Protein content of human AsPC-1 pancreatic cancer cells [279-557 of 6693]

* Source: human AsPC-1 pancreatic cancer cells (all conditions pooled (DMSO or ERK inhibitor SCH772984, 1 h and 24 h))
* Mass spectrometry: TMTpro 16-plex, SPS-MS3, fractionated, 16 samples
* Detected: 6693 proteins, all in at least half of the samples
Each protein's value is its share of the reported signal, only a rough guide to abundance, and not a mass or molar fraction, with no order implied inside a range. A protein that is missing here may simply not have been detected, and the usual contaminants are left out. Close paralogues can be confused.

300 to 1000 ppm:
Apoptotic chromatin condensation inducer in the nucleus (ACIN1) [Q9UKV3]; Cytoplasmic aconitate hydratase (ACO1) [P21399]; Aconitate hydratase, mitochondrial (ACO2) [Q99798]; Fatty acid CoA ligase Acsl3 (ACSL3) [O95573]; Long-chain-fatty-acid--CoA ligase 5 (ACSL5) [Q9ULC5]; Alpha-actinin-1 (ACTN1) [P12814]; Double-stranded RNA-specific adenosine deaminase (ADAR) [P55265]; Adenosylhomocysteinase (AHCY) [P23526]; Aminoacyl tRNA synthase complex-interacting multifunctional protein 1 (AIMP1) [Q12904]; A-kinase anchor protein 12 (AKAP12) [Q02952]; Aldo-keto reductase family 1 member C1 (AKR1C1) [Q04828]; Alpha-aminoadipic semialdehyde dehydrogenase (ALDH7A1) [P49419].
Acidic leucine-rich nuclear phosphoprotein 32 family member A (ANP32A) [P39687]; Acidic leucine-rich nuclear phosphoprotein 32 family member E (ANP32E) [Q9BTT0]; Aminopeptidase N (ANPEP) [P15144]; Annexin A11 (ANXA11) [P50995]; AP-2 complex subunit alpha-1 (AP2A1) [O95782]; AP-2 complex subunit beta (AP2B1) [P63010]; Coatomer subunit delta (ARCN1) [P48444]; ADP-ribosylation factor 4 (ARF4) [P18085]; Rho GTPase-activating protein 18 (ARHGAP18) [Q8N392]; Actin-related protein 2/3 complex subunit 2 (ARPC2) [O15144]; Actin-related protein 2/3 complex subunit 3 (ARPC3) [O15145]; Beta-arrestin-1 (ARRB1) [P49407].
Asparagine synthetase [glutamine-hydrolyzing] (ASNS) [P08243]; Aspartyl/asparaginyl beta-hydroxylase (ASPH) [Q12797]; Atlastin-3 (ATL3) [Q6DD88]; ATP synthase peripheral stalk subunit d, mitochondrial (ATP5PD) [O75947]; BAR/IMD domain-containing adapter protein 2-like 1 (BAIAP2L1) [Q9UHR4]; B-cell receptor-associated protein 31 (BCAP31) [P51572]; Flavin reductase (NADPH) (BLVRB) [P30043]; Complement component 1 Q subcomponent-binding protein, mitochondrial (C1QBP) [Q07021]; Calcyclin-binding protein (CACYBP) [Q9HB71]; Multifunctional protein CAD (CAD) [P27708]; Calmodulin-3 (CALM3/CALM2/CALM1) [P0DP25]; Calumenin (CALU) [O43852].
Macrophage-capping protein (CAPG) [P40121]; Caprin-1 (CAPRIN1) [Q14444]; Caveolae-associated protein 2 (CAVIN2) [O95810]; PAT complex subunit CCDC47 (CCDC47) [Q96A33]; T-complex protein 1 subunit eta (CCT7) [Q99832]; CD2-associated protein (CD2AP) [Q9Y5K6]; Complement decay-accelerating factor (CD55) [P08174]; Hsp90 co-chaperone Cdc37 (CDC37) [Q16543]; Serine/threonine-protein kinase MRCK beta (CDC42BPB) [Q9Y5S2]; Cingulin (CGN) [Q9P2M7]; MICOS complex subunit MIC19 (CHCHD3) [Q9NX63]; Cytoskeleton-associated protein 5 (CKAP5) [Q14008].
Creatine kinase U-type, mitochondrial (CKMT1A) [P12532]; CAP-Gly domain-containing linker protein 2 (CLIP2) [Q9UDT6]; Carboxymethylenebutenolidase homolog (CMBL) [Q96DG6]; Cytosolic non-specific dipeptidase (CNDP2) [Q96KP4]; Coatomer subunit beta' (COPB2) [P35606]; Quinone oxidoreductase (CRYZ) [Q08257]; Citrate synthase, mitochondrial (CS) [O75390]; Exportin-2 (CSE1L) [P55060]; Catenin alpha-1 (CTNNA1) [P35221]; Cathepsin D (CTSD) [P07339]; Cullin-4B (CUL4B) [Q13620]; NADH-cytochrome b5 reductase 3 (CYB5R3) [P00387].
Cytoplasmic FMR1-interacting protein 1 (CYFIP1) [Q7L576]; Aspartate--tRNA ligase, cytoplasmic (DARS1) [P14868]; N(G),N(G)-dimethylarginine dimethylaminohydrolase 1 (DDAH1) [O94760]; DNA damage-binding protein 1 (DDB1) [Q16531]; ATP-dependent RNA helicase DDX1 (DDX1) [Q92499]; Probable ATP-dependent RNA helicase DDX17 (DDX17) [Q92841]; Nucleolar RNA helicase 2 (DDX21) [Q9NR30]; Spliceosome RNA helicase DDX39B (DDX39B) [Q13838]; ATP-dependent RNA helicase DDX3X (DDX3X/DDX3Y) [O00571]; Probable ATP-dependent RNA helicase DDX5 (DDX5) [P17844]; 2,4-dienoyl-CoA reductase [(3E)-enoyl-CoA-producing], mitochondrial (DECR1) [Q16698]; ATP-dependent RNA helicase DHX15 (DHX15) [O43143].
Protein diaphanous homolog 1 (DIAPH1) [O60610]; Dihydrolipoyllysine-residue acetyltransferase component of pyruvate dehydrogenase complex, mitochondrial (DLAT) [P10515]; Dihydrolipoyl dehydrogenase, mitochondrial (DLD) [P09622]; Dynamin-2 (DNM2) [P50570]; Dedicator of cytokinesis protein 5 (DOCK5) [Q9H7D0]; Dipeptidyl peptidase 3 (DPP3) [Q9NY33]; Dipeptidyl peptidase 4 (DPP4) [P27487]; Desmoglein-2 (DSG2) [Q14126]; Enoyl-CoA hydratase, mitochondrial (ECHS1) [P30084]; Enoyl-CoA delta isomerase 1, mitochondrial (ECI1) [P42126]; 116 kDa U5 small nuclear ribonucleoprotein component (EFTUD2) [Q15029]; Eukaryotic translation initiation factor 2 subunit 2 (EIF2S2) [P20042].
Eukaryotic translation initiation factor 3 subunit B (EIF3B) [P55884]; Eukaryotic translation initiation factor 3 subunit D (EIF3D) [O15371]; Eukaryotic translation initiation factor 3 subunit L (EIF3L) [Q9Y262]; Eukaryotic translation initiation factor 4 gamma 2 (EIF4G2) [P78344]; Eukaryotic translation initiation factor 4H (EIF4H) [Q15056]; Eukaryotic translation initiation factor 5B (EIF5B) [O60841]; Eukaryotic translation initiation factor 6 (EIF6) [P56537]; Echinoderm microtubule-associated protein-like 4 (EML4) [Q9HC35]; Band 4.1-like protein 2 (EPB41L2) [O43491]; Ephrin type-A receptor 2 (EPHA2) [P29317]; Epoxide hydrolase 1 (EPHX1) [P07099]; Epidermal growth factor receptor kinase substrate 8-like protein 3 (EPS8L3) [Q8TE67].
Endoplasmic reticulum aminopeptidase 1 (ERAP1) [Q9NZ08]; Erlin-2 (ERLIN2) [O94905]; ERO1-like protein alpha (ERO1A) [Q96HE7]; Endoplasmic reticulum resident protein 29 (ERP29) [P30040]; Extended synaptotagmin-1 (ESYT1) [Q9BSJ8]; Electron transfer flavoprotein subunit alpha, mitochondrial (ETFA) [P13804]; Electron transfer flavoprotein subunit beta (ETFB) [P38117]; Constitutive coactivator of PPAR-gamma-like protein 1 (FAM120A) [Q9NZB2]; Protein FAM3C (FAM3C) [Q92520]; Ubiquitin-like FUBI-ribosomal protein eS30 fusion protein (FAU) [P62861]; Fructose-1,6-bisphosphatase 1 (FBP1) [P09467]; Fermitin family homolog 1 (FERMT1) [Q9BQL6].
Fumarate hydratase, mitochondrial (FH) [P07954]; Peptidyl-prolyl cis-trans isomerase FKBP4 (FKBP4) [Q02790]; Protein flightless-1 homolog (FLII) [Q13045]; Ras GTPase-activating protein-binding protein 1 (G3BP1) [Q13283]; Glucose-6-phosphate 1-dehydrogenase (G6PD) [P11413]; Trifunctional purine biosynthetic protein adenosine-3 (GART) [P22102]; Guanylate-binding protein 2 (GBP2) [P32456]; Glutamine--fructose-6-phosphate aminotransferase [isomerizing] 1 (GFPT1) [Q06210]; Golgi apparatus protein 1 (GLG1) [Q92896]; Glyoxalase domain-containing protein 4 (GLOD4) [Q9HC38]; Glutaminase kidney isoform, mitochondrial (GLS) [O94925]; Glutamate dehydrogenase 1, mitochondrial (GLUD1/GLUD2) [P00367].
GMP synthase [glutamine-hydrolyzing] (GMPS) [P49915]; Bifunctional UDP-N-acetylglucosamine 2-epimerase/N-acetylmannosamine kinase (GNE) [Q9Y223]; GrpE protein homolog 1, mitochondrial (GRPEL1) [Q9HAV7]; Glutathione reductase, mitochondrial (GSR) [P00390]; Glutathione S-transferase kappa 1 (GSTK1) [Q9Y2Q3]; Histone H1.0 (H1-0) [P07305]; Histone H1.5 (H1-5) [P16401]; Trifunctional enzyme subunit beta, mitochondrial (HADHB) [P55084]; HEAT repeat-containing protein 1 (HEATR1) [Q9H583]; 3-hydroxyisobutyrate dehydrogenase, mitochondrial (HIBADH) [P31937]; Adenosine 5'-monophosphoramidase HINT1 (HINT1) [P49773]; Hexokinase HKDC1 (HKDC1) [Q2TB90].
Heterogeneous nuclear ribonucleoprotein A0 (HNRNPA0) [Q13151]; Heterogeneous nuclear ribonucleoprotein A1 (HNRNPA1/HNRNPA1L3) [P09651]; Heterogeneous nuclear ribonucleoprotein A/B (HNRNPAB) [Q99729]; Heterogeneous nuclear ribonucleoprotein U-like protein 2 (HNRNPUL2) [Q1KMD3]; Peroxisomal multifunctional enzyme type 2 (HSD17B4) [P51659]; Isoleucine--tRNA ligase, mitochondrial (IARS2) [Q9NSE4]; Insulin-like growth factor 2 mRNA-binding protein 3 (IGF2BP3) [O00425]; Interleukin-18 (IL18) [Q14116]; Inverted formin-2 (INF2) [Q27J81]; Importin-5 (IPO5) [O00410]; Importin-7 (IPO7) [O95373]; Importin-9 (IPO9) [Q96P70].
Inosine triphosphate pyrophosphatase (ITPA) [Q9BY32]; Junction plakoglobin (JUP) [P14923]; Lysine--tRNA ligase (KARS1) [Q15046]; Far upstream element-binding protein 2 (KHSRP) [Q92945]; LIM and SH3 domain protein 1 (LASP1) [Q14847]; Galectin-3-binding protein (LGALS3BP) [Q08380]; Galectin-4 (LGALS4) [P56470]; LIM domain only protein 7 (LMO7) [Q8WWI1]; Leucine-rich repeat-containing protein 59 (LRRC59) [Q96AG4]; Leucine-rich repeat flightless-interacting protein 1 (LRRFIP1) [Q32MZ4]; Core histone macro-H2A.1 (MACROH2A1) [O75367]; Methionine--tRNA ligase, cytoplasmic (MARS1) [P56192].
DNA replication licensing factor MCM3 (MCM3) [P25205]; DNA replication licensing factor MCM5 (MCM5) [P33992]; DNA replication licensing factor MCM6 (MCM6) [Q14566]; Malate dehydrogenase, cytoplasmic (MDH1) [P40925]; Macrophage migration inhibitory factor (MIF) [P14174]; Myosin regulatory light chain 12A (MYL12A/MYL12B) [P19105]; Unconventional myosin-Ia (MYO1A) [Q9UBC5]; Unconventional myosin-Ib (MYO1B) [O43795]; Nucleosome assembly protein 1-like 1 (NAP1L1) [P55209]; Nucleosome assembly protein 1-like 4 (NAP1L4) [Q99733]; NAD(P)H-hydrate epimerase (NAXE) [Q8NCW5]; Nck-associated protein 1 (NCKAP1) [Q9Y2A7].
NADH-ubiquinone oxidoreductase 75 kDa subunit, mitochondrial (NDUFS1) [P28331]; NAD(P) transhydrogenase, mitochondrial (NNT) [Q13423]; Nucleolar protein 56 (NOP56) [O00567]; Puromycin-sensitive aminopeptidase (NPEPPS) [P55786]; RNA cytosine C(5)-methyltransferase NSUN2 (NSUN2) [Q08J23]; 28S rRNA (cytosine-C(5))-methyltransferase (NSUN5) [Q96P11]; 5'-nucleotidase (NT5E) [P21589]; ADP-sugar pyrophosphatase (NUDT5) [Q9UKK9]; Nuclear pore complex protein Nup93 (NUP93) [Q8N1F7]; 2-oxoglutarate dehydrogenase complex component E1 (OGDH) [Q02218]; Bifunctional phosphoribosylaminoimidazole carboxylase/phosphoribosylaminoimidazole succinocarboxamide synthetase (PAICS) [P22234]; Parkinson disease protein 7 (PARK7) [Q99497].
Poly [ADP-ribose] polymerase 1 (PARP1) [P09874]; Poly(rC)-binding protein 2 (PCBP2) [Q15366]; Pericentriolar material 1 protein (PCM1) [Q15154]; Protein-L-isoaspartate(D-aspartate) O-methyltransferase (PCMT1) [P22061]; Proliferating cell nuclear antigen (PCNA) [P12004]; Protein RRP5 homolog (PDCD11) [Q14690]; PDZ and LIM domain protein 5 (PDLIM5) [Q96HC4]; Pyridoxal-dependent decarboxylase domain-containing protein 1 (PDXDC1) [Q6P996]; Prohibitin 1 (PHB1) [P35232]; 1-phosphatidylinositol 4,5-bisphosphate phosphodiesterase beta-3 (PLCB3) [Q01970]; Plastin-1 (PLS1) [Q14651]; Protein POF1B (POF1B) [Q8WVV4].
Serine/threonine-protein phosphatase PP1-alpha catalytic subunit (PPP1CA) [P62136]; Glucosidase 2 subunit beta (PRKCSH) [P14314]; Proteasome subunit alpha type-4 (PSMA4) [P25789]; Proteasome subunit beta type-3 (PSMB3) [P49720]; 26S proteasome regulatory subunit 7 (PSMC2) [P35998]; 26S proteasome regulatory subunit 6A (PSMC3) [P17980]; 26S proteasome regulatory subunit 10B (PSMC6) [P62333]; 26S proteasome non-ATPase regulatory subunit 1 (PSMD1) [Q99460]; 26S proteasome non-ATPase regulatory subunit 11 (PSMD11) [O00231]; Proteasome activator complex subunit 1 (PSME1) [Q06323]; Polypyrimidine tract-binding protein 1 (PTBP1) [P26599]; Paxillin (PXN) [P49023].
Glutamine--tRNA ligase (QARS1) [P47897]; Rab3 GTPase-activating protein catalytic subunit (RAB3GAP1) [Q15042]; Ras-related protein Rab-7a (RAB7A) [P51149]; GTP-binding nuclear protein Ran (RAN) [P62826]; RNA-binding motif protein, X chromosome (RBMX) [P38159]; Reticulocalbin-1 (RCN1) [Q15293]; Ribonuclease inhibitor (RNH1) [P13489]; Rho-associated protein kinase 2 (ROCK2) [O75116]; Large ribosomal subunit protein uL1 (RPL10A) [P62906]; Large ribosomal subunit protein eL14 (RPL14) [P50914]; Large ribosomal subunit protein eL20 (RPL18A) [Q02543]; Large ribosomal subunit protein eL19 (RPL19) [P84098].
Large ribosomal subunit protein eL42 (RPL36A) [P83881]; Large ribosomal subunit protein eL38 (RPL38) [P63173]; Large ribosomal subunit protein uL18 (RPL5) [P46777]; Large ribosomal subunit protein eL6 (RPL6) [Q02878]; Large ribosomal subunit protein eL8 (RPL7A) [P62424]; Large ribosomal subunit protein uL2 (RPL8) [P62917]; Large ribosomal subunit protein uL6 (RPL9) [P32969]; Dolichyl-diphosphooligosaccharide--protein glycosyltransferase subunit 2 (RPN2) [P04844]; Small ribosomal subunit protein eS10 (RPS10) [P46783]; Small ribosomal subunit protein uS15 (RPS13) [P62277]; Small ribosomal subunit protein eS17 (RPS17) [P08708]; Small ribosomal subunit protein uS13 (RPS18) [P62269].
Small ribosomal subunit protein uS10 (RPS20) [P60866]; Small ribosomal subunit protein eS24 (RPS24) [P62847]; Small ribosomal subunit protein eS1 (RPS3A) [P61247]; Small ribosomal subunit protein eS4, X isoform (RPS4X) [P62701]; Small ribosomal subunit protein eS7 (RPS7) [P62081]; RuvB-like 1 (RUVBL1) [Q9Y265]; Septin-2 (SEPTIN2) [Q15019]; Serpin H1 (SERPINH1) [P50454]; Splicing factor 3A subunit 1 (SF3A1) [Q15459]; Splicing factor 3B subunit 1 (SF3B1) [O75533]; Splicing factor 3B subunit 2 (SF3B2) [Q13435]; Serine hydroxymethyltransferase, mitochondrial (SHMT2) [P34897].
Electrogenic aspartate/glutamate antiporter SLC25A13, mitochondrial (SLC25A13) [Q9UJS0]; STE20-like serine/threonine-protein kinase (SLK) [Q9H2G2]; Structural maintenance of chromosomes protein 1A (SMC1A) [Q14683]; Structural maintenance of chromosomes protein 3 (SMC3) [Q9UQE7]; Sepiapterin reductase (SPR) [P35270]; Sequestosome-1 (SQSTM1) [Q13501]; Serrate RNA effector molecule homolog (SRRT) [Q9BXP5]; Single-stranded DNA-binding protein, mitochondrial (SSBP1) [Q04837]; Hsc70-interacting protein (ST13/ST13P5/ST13P4) [P50502]; Stathmin (STMN1) [P16949]; TATA-binding protein-associated factor 2N (TAF15) [Q92804]; Treacle protein (TCOF1) [Q13428].
Testin (TES) [Q9UGI8]; Transferrin receptor protein 1 (TFRC) [P02786]; Thymosin beta-4 (TMSB4X) [P62328]; DNA topoisomerase 1 (TOP1) [P11387]; Tumor protein D54 (TPD52L2) [O43399]; Tropomyosin beta chain (TPM2) [P07951]; Tripeptidyl-peptidase 2 (TPP2) [P29144]; Nucleoprotein TPR (TPR) [P12270]; Translationally-controlled tumor protein (TPT1) [P13693]; E3 ubiquitin/ISG15 ligase TRIM25 (TRIM25) [Q14258]; Thiosulfate sulfurtransferase (TST) [Q16762]; Twinfilin-1 (TWF1) [Q12792].
Splicing factor U2AF 65 kDa subunit (U2AF2) [P26368]; SUMO-conjugating enzyme UBC9 (UBE2I) [P63279]; Ubiquitin-conjugating enzyme E2 L3 (UBE2L3) [P68036]; Ubiquitin-conjugating enzyme E2 N (UBE2N/UBE2NL) [P61088]; UDP-glucose:glycoprotein glucosyltransferase 1 (UGGT1) [Q9NYU2]; Uridine phosphorylase 1 (UPP1) [Q16831]; Cytochrome b-c1 complex subunit 1, mitochondrial (UQCRC1) [P31930]; Ubiquitin carboxyl-terminal hydrolase 7 (USP7) [Q93009]; Vesicle-associated membrane protein-associated protein A (VAPA) [Q9P0L0]; Valine--tRNA ligase (VARS1) [P26640]; Synaptic vesicle membrane protein VAT-1 homolog (VAT1) [Q99536]; Non-selective voltage-gated ion channel VDAC3 (VDAC3) [Q9Y277].
Tyrosine--tRNA ligase, cytoplasmic (YARS1) [P54577]; 14-3-3 protein beta/alpha (YWHAB) [P31946]; 14-3-3 protein gamma (YWHAG) [P61981].